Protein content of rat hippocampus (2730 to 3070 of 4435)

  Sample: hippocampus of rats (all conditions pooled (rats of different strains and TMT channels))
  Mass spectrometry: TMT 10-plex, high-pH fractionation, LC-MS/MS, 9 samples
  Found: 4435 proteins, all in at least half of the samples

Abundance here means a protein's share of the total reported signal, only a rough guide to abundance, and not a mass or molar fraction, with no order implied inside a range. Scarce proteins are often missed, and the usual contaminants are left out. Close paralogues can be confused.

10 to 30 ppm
A0A096MJZ2; A0A0G2JTW1; A0A0G2K1N9; ATP-binding cassette sub-family A member 2 (Abca2) [Q9ESR9]; ATP-binding cassette sub-family D member 2 (Abcd2) [Q9QY44]; ATP-binding cassette sub-family F member 2 (Abcf2) [A2VD14]; Phosphatidylserine lipase ABHD16A (Abhd16a) [Q6MG55]; Alpha/beta hydrolase domain-containing protein 17B (Abhd17b) [Q6AY17]; Tyrosine-protein kinase (Abl2) [F1M0N1]; Abracl [D3ZSL2]; Acyl-coenzyme A thioesterase 11 (Acot11) [F1LX28]; Acyl-CoA thioesterase 13 (Acot13) [D3ZA93]; Acyl-CoA synthetase family member 3 (Acsf3) [D3ZUX7]; Long-chain-fatty-acid--CoA ligase 4 (Acsl4) [O35547]; Acyl-coenzyme A synthetase ACSM3, mitochondrial (Acsm3) [Q6SKG1]; Actin-like protein 6B (Actl6b) [P86173]; N-acyl-aromatic-L-amino acid amidohydrolase (carboxylate-forming) (Acy3) [Q5M876]; ADAM metallopeptidase domain 22 (Adam22) [M0R5P8]; Proteasomal ubiquitin receptor ADRM1 (Adrm1) [Q9JMB5].
Aldh18a1 [D3ZIE9]; APC membrane recruitment protein 2 (Amer2) [A0A0G2JWK6]; Ankyrin 1 (Ank1) [D3Z9Z0]; Ankhd1 [E9PTK9]; Annexin A1 (Anxa1) [P07150]; AP complex subunit sigma (Ap1s2) [A0A0G2JXX9]; AP-3 complex subunit beta (Ap3b1) [D3ZIF5]; Adenomatous polyposis coli protein (Apc) [P70478]; Methylthioribulose-1-phosphate dehydratase (Apip) [D3ZUI1]; ADP-ribosylation factor 4 (Arf4) [P61751]; ADP-ribosylation factor 6 (Arf6) [P62332]; Rho guanine nucleotide exchange factor 6 (Arhgef6) [Q5XXR3]; ADP-ribosylation factor-like protein 2 (Arl2) [O08697]; Splicing regulator ARVCF (Arvcf) [B4F7F3]; ArfGAP with SH3 domain, ankyrin repeat and PH domain 2 (Asap2) [A0A0G2K808]; Argininosuccinate lyase (Asl) [P20673]; Cysteine protease (Atg4c) [F1M3M0]; V-type proton ATPase subunit G (Atp6v1g1) [B2GUV5]; Beta-2-microglobulin (B2m) [P07151].
Bag2 [F1LQH9]; Barrier-to-autointegration factor (Banf1) [Q9R1T1]; Pre-mRNA-splicing factor SPF27 (Bcas2) [B5DFM8]; 2-oxoisovalerate dehydrogenase subunit beta, mitochondrial (Bckdhb) [P35738]; Branched-chain alpha-ketoacid dehydrogenase kinase (Bckdk) [Q00972]; Bcl-2-like protein 1 (Bcl2l1) [P53563]; BTB/POZ domain-containing protein 8 (Btbd8) [D4A0X3]; eIF5-mimic protein 1 (Bzw2) [Q9WTT7]; Similar to human chromosome 19 open reading frame 12 (C1h19orf12) [D3ZWS2]; Similar to human chromosome 2 open reading frame 69 (C9h2orf69) [G3V7A7]; Voltage-dependent L-type calcium channel subunit beta-2 (Cacnb2) [Q8VGC3]; Voltage-dependent L-type calcium channel subunit beta-3 (Cacnb3) [P54287]; Non-muscle caldesmon (Cald1) [Q62736]; Calcium/calmodulin-dependent protein kinase type 1 (Camk1) [Q63450]; Calpain small subunit 1 (Capns1) [Q64537]; Coiled-coil domain containing 136 (Ccdc136) [D4AAR7]; CCN family member 3 (Ccn3) [Q9QZQ5]; Copper chaperone for superoxide dismutase (Ccs) [Q9JK72]; Serine/threonine-protein kinase MRCK alpha (Cdc42bpa) [O54874].
Cilia- and flagella-associated protein 20 (Cfap20) [Q499T7]; N-chimaerin (Chn1) [P30337]; Calcineurin B homologous protein 1 (Chp1) [P61023]; Claudin domain containing 1 (Cldnd1) [G3V674]; Calmin (Clmn) [D4A626]; ATP-dependent clpX-like chaperone, mitochondrial (Clpx) [Q5U2U0]; Clavesin-1 (Clvs1) [A6JFQ6]; Clavesin-2 (Clvs2) [A6JUQ6]; CCHC-type zinc finger nucleic acid binding protein (Cnbp) [P62634]; Ciliary neurotrophic factor receptor subunit alpha (Cntfr) [Q08406]; Cytochrome c oxidase assembly factor 3 (Coa3) [D3Z9I1]; Cytochrome c oxidase assembly factor 7 (Coa7) [D4AC65]; Ubiquinone biosynthesis monooxygenase COQ6, mitochondrial (Coq6) [Q68FU7]; Cpm [D4A9Q5]; Copine-1 (Cpne1) [D4A1R8]; Copine-9 (Cpne9) [Q5BJS7]; Oxygen-dependent coproporphyrinogen-III oxidase, mitochondrial (Cpox) [Q3B7D0]; Cleavage and polyadenylation specificity factor subunit 6 (Cpsf6) [D3ZPL1]; Carnitine O-palmitoyltransferase 1, liver isoform (Cpt1a) [P32198].
Complement component receptor 1-like protein (Cr1l) [Q63135]; Cysteine-rich protein 1 (Crip1) [P63255]; Cold shock domain-containing protein C2 (Csdc2) [Q63430]; Cullin-4A (Cul4a) [B2RYJ3]; Protein CutA (Cuta) [Q6MGD0]; Cytohesin-1 (Cyth1) [P97694]; D-2-hydroxyglutarate dehydrogenase, mitochondrial (D2hgdh) [P84850]; Aspartate--tRNA ligase, mitochondrial (Dars2) [Q3KRD0]; DAZ-associated protein 1 (Dazap1) [Q4KLZ3]; D-aspartate oxidase (Ddo) [D3ZDM7]; Probable ATP-dependent RNA helicase DDX46 (Ddx46) [Q62780]; Protein DEK (Dek) [Q6AXS3]; dipeptidyl-peptidase IV (Dpp9) [M0R781]; Developmentally-regulated GTP-binding protein 1 (Drg1) [Q5I0F0]; Eef1e1 [B2RYN3]; EH domain binding protein 1 (Ehbp1) [F1LVX2]; EH-domain containing 4 (Ehd4) [Q8R3Z7]; Extracellular leucine-rich repeat and fibronectin type III domain containing 1 (Elfn1) [D3ZZ44]; Elongator complex protein 3 (Elp3) [D4ACM1].
Emerin (Emd) [Q63190]; Echinoderm microtubule-associated protein-like 4 (Eml4) [A0A0G2K2Z0]; Ectonucleotide pyrophosphatase/phosphodiesterase family member 5 (Enpp5) [P84039]; Transcription and mRNA export factor ENY2 (Eny2) [D3ZWF5]; Mammalian ependymin-related protein 1 (Epdr1) [Q5XII0]; Epidermal growth factor receptor pathway substrate 15 (Eps15) [E9PSY8]; Fatty-acid amide hydrolase 1 (Faah) [P97612]; Actin-associated protein FAM107A (Fam107a) [M0R3K6]; Family with sequence similarity 120 member C (Fam120c) [A0A1W2Q678]; Fam177a1 [D3ZIM7]; Fam49a [B0BN65]; FERM, ARHGEF and pleckstrin domain-containing protein 1 (Farp1) [F1LYQ8]; Phenylalanine--tRNA ligase alpha subunit (Farsa) [Q505J8]; rRNA 2'-O-methyltransferase fibrillarin (Fbl) [P22509]; Fibulin-1 (Fbln1) [D3ZQ25]; F-BAR domain only protein 2 (Fcho2) [D3ZYR1]; Fetuin-B (Fetub) [Q9QX79]; Peptidyl-prolyl cis-trans isomerase FKBP1B (Fkbp1b) [P97534]; Flad1 [D4A4P4].
Formin 2 (Fmn2) [A0A0G2JZ27]; Fragile X messenger ribonucleoprotein 1 (Fmr1) [Q80WE1]; Protein farnesyltransferase/geranylgeranyltransferase type-1 subunit alpha (Fnta) [Q04631]; Far upstream element binding protein 3 (Fubp3) [G3V829]; FUN14 domain-containing protein 2 (Fundc2) [D3ZAQ0]; Frataxin, mitochondrial (Fxn) [D3ZYW7]; Gamma-aminobutyric acid receptor subunit beta-3 (Gabrb3) [P63079]; Vitamin D-binding protein (Gc) [P04276]; Glycerophosphodiester phosphodiesterase 1 (Gde1) [Q9JL55]; Gfod1 [D3ZR63]; GDP-L-fucose synthase (Gfus) [B0BNN0]; PDZ domain-containing protein GIPC1 (Gipc1) [Q9Z254]; Glutaredoxin-3 (Glrx3) [Q9JLZ1]; Guanine nucleotide-binding protein subunit gamma (Gng10) [Q3KRE3]; Glypican-1 (Gpc1) [P35053]; G-protein coupled receptor 37-like 1 (Gpr37l1) [Q9QYC5]; G-protein coupled receptor-associated sorting protein 1 (Gprasp1) [Q920R4]; Glutamate receptor-interacting protein 1 (Grip1) [P97879]; Progranulin (Grn) [P23785].
G-rich sequence factor 1 (Grsf1) [A0A0G2JTY6]; Glutathione S-transferase P (Gstp1) [P04906]; Histone H2A.Z (H2az1) [P0C0S7]; HBS1-like protein (Hbs1l) [Q6AXM7]; Host cell factor 1 (Hcfc1) [D3ZN95]; 5'-deoxynucleotidase HDDC2 (Hddc2) [D3ZKT8]; Hepatoma-derived growth factor-related protein 2 (Hdgfl2) [Q925G1]; HEAT repeat-containing protein 5B (Heatr5b) [F1LST0]; E3 ubiquitin-protein ligase (Hectd1) [D3ZLS5]; HECT-type E3 ubiquitin transferase (Hecw2) [D4ADD3]; Huntingtin interacting protein 1 (Hip1) [G3V8Y8]; High mobility group protein B2 (Hmgb2) [P52925]; Heat shock factor-binding protein 1 (Hsbp1) [Q8K3X8]; Estradiol 17-beta-dehydrogenase 11 (Hsd17b11) [Q6AYS8]; 17S U2 SnRNP complex component HTATSF1 (Htatsf1) [D4A997]; Insulin-like growth factor-binding protein 5 (Igfbp5) [P24594]; Protein Red (Ik) [Q66HG8]; Scaffold protein ILK (Ilk) [Q99J82]; Inverted formin-2 (Inf2) [E9PT22].
Junctophilin (Jph1) [D3ZQ55]; KN motif and ankyrin repeat domains 4 (Kank4) [D4A6X3]; Katanin p60 ATPase-containing subunit A-like 1 (Katnal1) [Q5XIK7]; Kv channel-interacting protein 4 (Kcnip4) [Q99MG9]; KH domain-containing, RNA-binding, signal transduction-associated protein 3 (Khdrbs3) [Q9JLP1]; Kinesin 13B (Kif13b) [Q70AM4]; La ribonucleoprotein 1, translational regulator (Larp1) [F1M062]; DNA ligase (Lig3) [Q5U2M4]; Protein lin-7 homolog B (Lin7b) [Q9Z252]; LOC682489 [D4A4F9]; phosphatidate phosphatase (Lpin1) [Q5XIM8]; LSM2 homolog, U6 small nuclear RNA and mRNA degradation associated (Lsm2) [A0A0G2KAB8]; non-specific serine/threonine protein kinase (Mast3) [D3ZL30]; Megakaryocyte-associated tyrosine-protein kinase (Matk) [P41243]; Calcium uniporter protein (Mcu) [A0A0G2K059]; MIA SH3 domain ER export factor 3 (Mia3) [A0A0G2JVM2]; Mitochondrial dynamics protein MID51 (Mief1) [Q5XIS8]; Modulator of VRAC current 1 (Mlc1) [D4ABB2]; Myeloid leukemia factor 2 (Mlf2) [D3ZPN3].
Ras-related protein M-Ras (Mras) [P97538]; Large ribosomal subunit protein uL11m (Mrpl11) [Q5XIE3]; Large ribosomal subunit protein bL12m (Mrpl12) [D3ZXF9]; Small ribosomal subunit protein uS7m (Mrps7) [Q5I0K8]; Musashi RNA-binding protein 2 (Msi2) [F1LWE6]; Diphosphomevalonate decarboxylase (Mvd) [Q62967]; Myb-binding protein 1A (Mybbp1a) [O35821]; Myl6b [D3ZHA7]; N-alpha-acetyltransferase 25, NatB auxiliary subunit (Naa25) [Q6QI44]; N-alpha-acetyltransferase 50 (Naa50) [D4A5Y6]; NEDD8-activating enzyme E1 regulatory subunit (Nae1) [Q9Z1A5]; Nuclear autoantigenic sperm protein (Nasp) [Q66HD3]; Nuclear distribution protein nudE-like 1 (Ndel1) [Q78PB6]; NADH dehydrogenase [ubiquinone] 1 beta subcomplex subunit 11, mitochondrial (Ndufb11) [D4A7L4]; Neurolysin, mitochondrial (Nln) [P42676]; NLR family member X1 (Nlrx1) [Q5FVQ8]; Neuropilin-2 (Nrp2) [O35276]; Cleavage and polyadenylation specificity factor subunit 5 (Nudt21) [Q4KM65]; Nuclear pore complex protein Nup98-Nup96 (Nup98) [P49793].
OCIA domain containing 2 (Ociad2) [D4A4Q4]; Oligophrenin-1 (Ophn1) [P0CAX5]; Ig kappa chain C region, A allele (P01836); Polyadenylate-binding protein 2 (Pabpn1) [G3V7Z8]; Paralemmin 3 (Palm3) [D4A1J3]; Probable proline--tRNA ligase, mitochondrial (Pars2) [Q5M7W7]; PCI domain-containing protein 2 (Pcid2) [F1MAF5]; cAMP and cAMP-inhibited cGMP 3',5'-cyclic phosphodiesterase 10A (Pde10a) [Q9QYJ6]; 2',5'-phosphodiesterase 12 (Pde12) [Q6AXQ5]; Peflin (Pef1) [Q641Z8]; Proenkephalin-A (Penk) [P04094]; Prefoldin subunit 5 (Pfdn5) [B5DFN4]; Phosphatidylinositol 3-kinase catalytic subunit type 3 (Pik3c3) [O88763]; Pirin (Pir) [Q5M827]; Phosphatidylinositol transfer protein beta isoform (Pitpnb) [P53812]; 1-phosphatidylinositol 4,5-bisphosphate phosphodiesterase beta-4 (Plcb4) [Q9QW07]; Pleckstrin homology domain containing A5 (Plekha5) [E9PTG5]; Pleiotropic regulator 1 (Plrg1) [Q9WUC8]; Plexin-C1 (Plxnc1) [D4A7M0].
Phosphomannomutase (Pmm2) [B5DF46]; Mitochondrial-processing peptidase subunit beta (Pmpcb) [Q03346]; Serum paraoxonase/arylesterase 2 (Pon2) [Q6AXM8]; PTPRF interacting protein alpha 1 (Ppfia1) [D3ZZ81]; Liprin-alpha-4 (Ppfia4) [Q91Z80]; Peptidyl-prolyl cis-trans isomerase (Ppih) [D4A5R0]; Ppm1b [Q99ND8]; Protein phosphatase 1 regulatory subunit 12 (Ppp1r12b) [D3ZIC4]; Protein phosphatase 1 regulatory subunit 14A (Ppp1r14a) [Q99MC0]; Serine/threonine-protein phosphatase 2A 56 kDa regulatory subunit (Ppp2r5a) [D3ZDI7]; Protein phosphatase 6, regulatory subunit 2 (Ppp6r2) [A0A0G2JV49]; Guanine nucleotide-exchange factor SEC12 (Preb) [Q9WTV0]; Protein kinase C (Prkce) [F1LMV8]; Protein kinase C iota type (Prkci) [F1M7Y5]; Pre-mRNA-processing factor 40 homolog A (Prpf40a) [D3ZJ92]; Pre-mRNA-processing factor 6 (Prpf6) [A1A5S1]; Peripherin (Prph) [P21807]; Protein PRRC2A (Prrc2a) [Q6MG48]; Pleckstrin and Sec7 domain containing 2 (Psd2) [D4ACB6].
NEFA-interacting nuclear protein NIP30 (Psme3ip1) [Q6AY90]; Prothymosin alpha (Ptma) [P06302]; PYM homolog 1, exon junction complex associated factor (Pym1) [D3ZGY1]; Glutamyl-tRNA(Gln) amidotransferase subunit A, mitochondrial (Qrsl1) [Q5FWT5]; Ras-related protein Rab-21 (Rab21) [Q6AXT5]; Ras-related protein Rab-27B (Rab27b) [Q99P74]; Ras-related protein Rap-2 (Rap2c) [D3ZK56]; Pre-mRNA-splicing factor RBM22 (Rbm22) [Q4V7D7]; RNA-binding protein 39 (Rbm39) [Q5BJP4]; RNA-binding protein 8A (Rbm8a) [Q27W01]; Calcipressin-1 (Rcan1) [Q6IN33]; RELT-like protein 2 (Rell2) [Q5FVJ4]; RALBP1 associated Eps domain containing 1 (Reps1) [A0A0G2JZY3]; Repulsive guidance molecule BMP co-receptor a (Rgma) [D4A188]; Regulator of G-protein signaling 7-binding protein (Rgs7bp) [Q5FVH8]; RILP-like protein 1 (Rilpl1) [D3ZUQ0]; RIMS-binding protein 2 (Rimbp2) [Q9JIR1]; Rho family-interacting cell polarization regulator 1 (Ripor1) [Q4FZU8]; Retinaldehyde-binding protein 1 (Rlbp1) [D3Z956].
Large ribosomal subunit protein eL22 (Rpl22) [P47198]; Ribosomal protein L22-like 2 (Rpl22l2) [D3ZSF9]; Large ribosomal subunit protein eL28 (Rpl28) [P17702]; Small ribosomal subunit protein eS17 (Rps17) [P04644]; rRNA biogenesis protein RRP36 (Rrp36) [D3ZDJ5]; Reticulon-4 receptor (Rtn4r) [Q99M75]; Reticulon-4 receptor-like 2 (Rtn4rl2) [Q80WD1]; RWD domain-containing protein 1 (Rwdd1) [Q99ND9]; Stromal cell derived factor 2 (Sdf2) [D4A4H5]; Sec61b [B2RZD1]; Selenoprotein F (Selenof) [Q923V8]; Selenoprotein W (Selenow) [P63301]; Serine protease inhibitor A3K (Serpina3k) [P05545]; Serpin H1 (Serpinh1) [P29457]; Small glutamine-rich tetratricopeptide repeat-containing protein beta (Sgtb) [Q80W98]; Shiftless antiviral inhibitor of ribosomal frameshifting protein homolog (Shfl) [Q5RJN4]; SKI2 subunit of superkiller complex (Skic2) [A0A0G2QC02]; SKI3 subunit of superkiller complex (Skic3) [D3ZL50]; Urea transporter 1 (Slc14a1) [P97689].
Sodium-dependent phosphate transporter 2 (Slc20a2) [Q63488]; Solute carrier family 22 member 23 (Slc22a23) [Q9QZG1]; Zinc transporter SLC39A7 (Slc39a7) [Q6MGB4]; Choline transporter-like protein 2 (Slc44a2) [B4F795]; Band 3 anion transport protein (Slc4a1) [P23562]; Sodium bicarbonate cotransporter 3 (Slc4a7) [Q9R1N3]; Sodium- and chloride-dependent glycine transporter 1 (Slc6a9) [P28572]; Smap2 protein (Smap2) [B1WBX6]; Smarca5 [D3ZIE5]; Structural maintenance of chromosomes protein 3 (Smc3) [P97690]; Small nuclear ribonucleoprotein polypeptide B2 (Snrpb2) [B5DEQ4]; Snrpd1 [B2RZB7]; NHP2-like protein 1 (Snu13) [P55770]; Sorbitol dehydrogenase (Sord) [P27867]; Spermatogenesis associated, serine-rich 2 (Spats2) [F1LX68]; Signal peptidase complex subunit 3 (Spcs3) [Q568Z4]; Striated muscle-specific serine/threonine-protein kinase (Speg) [Q63638]; Sphk2 [Q6AYB2]; SPARC/osteonectin, cwcv and kazal like domains proteoglycan 2 (Spock2) [A0A0G2K946].
Sulfide:quinone oxidoreductase, mitochondrial (Sqor) [B0BMT9]; non-specific serine/threonine protein kinase (Srpk2) [B1WBT4]; Serine racemase (Srr) [Q76EQ0]; Srrt [M0R7E6]; Signal transducer and activator of transcription 3 (Stat3) [P52631]; Stromal interaction molecule 1 (Stim1) [P84903]; Spermatid perinuclear RNA-binding protein (Strbp) [A0A0G2K3L7]; Striatin interacting protein 2 (Strip2) [A0A0G2JT26]; Sulfotransferase 1 family member D1 (Sult1d1) [G3V9R3]; Synaptic vesicle glycoprotein 2C (Sv2c) [Q9Z2I6]; Switching B-cell complex subunit SWAP70 (Swap70) [D3ZRE7]; Transgelin-2 (Tagln2) [Q5XFX0]; Phosphatidate cytidylyltransferase, mitochondrial (Tamm41) [D3ZKT0]; Protein TANC2 (Tanc2) [F1LTE0]; Transport and golgi organization 2 homolog (Tango2) [D3ZY86]; Tax1-binding protein 1 homolog (Tax1bp1) [Q66HA4]; Tbl1x [D3ZNF4]; T-complex 11 like 1 (Tcp11l1) [F1M9Y7]; Testin (Tes) [Q2LAP6].
Protein-glutamine gamma-glutamyltransferase 2 (Tgm2) [Q9WVJ6]; Threonine synthase-like 1 (Thnsl1) [E9PTK4]; Nucleolysin TIAR (Tial1) [Q5BJN3]; Thymidine kinase 2, mitochondrial (Tk2) [D3ZGQ2]; Triokinase/FMN cyclase (Tkfc) [Q4KLZ6]; Transmembrane and coiled-coil domain family 1 (Tmcc1) [D3ZH14]; RGD1563325 protein (Tmem263) [B2RZ08]; Trimeric intracellular cation channel type A (Tmem38a) [A6ZIQ8]; Tensin 1 (Tns1) [F1LN42]; Mitochondrial import receptor subunit TOM20 homolog (Tomm20) [Q62760]; Tumor protein D52-like 1 (Tpd52l1) [Q499Q2]; Transformer-2 protein homolog beta (Tra2b) [P62997]; Trafficking protein particle complex subunit 13 (Trappc13) [Q5M887]; Hamartin (Tsc1) [Q9Z136]; Tubulin tyrosine ligase like 12 (Ttll12) [D4A1Q9]; Tubulin gamma-1 chain (Tubg1) [P83888]; UDP-N-acetylhexosamine pyrophosphorylase-like protein 1 (Uap1l1) [B5DEH4]; Ubiquitin-conjugating enzyme E2 D1 (Ube2d1) [D3ZDK2]; Ubiquitin domain-containing protein UBFD1 (Ubfd1) [Q3MIF1].
E3 ubiquitin-protein ligase (Ubr1) [D3ZQC6]; E3 ubiquitin-protein ligase (Ubr3) [D4A7F0]; UBX domain-containing protein 4 (Ubxn4) [Q5HZY0]; UBX domain-containing protein 6 (Ubxn6) [M0RAE4]; Umps [Q4QQS7]; UV radiation resistance associated (Uvrag) [D3ZKE1]; Spermatogenesis-defective protein 39 homolog (Vipas39) [Q5PQN6]; Very low-density lipoprotein receptor (Vldlr) [P98166]; Vacuolar protein-sorting-associated protein 25 (Vps25) [P0C0A1]; Vacuolar protein sorting-associated protein 51 homolog (Vps51) [F1M4I4]; Wasf2 [E9PTF9]; WD repeat and FYVE domain-containing protein 1 (Wdfy1) [A0A0G2K3L8]; WD repeat domain 11 (Wdr11) [D3Z9L5]; WD repeat domain phosphoinositide-interacting protein 4 (Wdr45) [Q5U2Y0]; WD repeat-containing protein 48 (Wdr48) [D3Z8C7]; Exportin-5 (Xpo5) [D3ZQE8]; YjeF N-terminal domain containing 3 (Yjefn3) [F1M695]; Abscission/NoCut checkpoint regulator (Zfyve19) [Q499R6].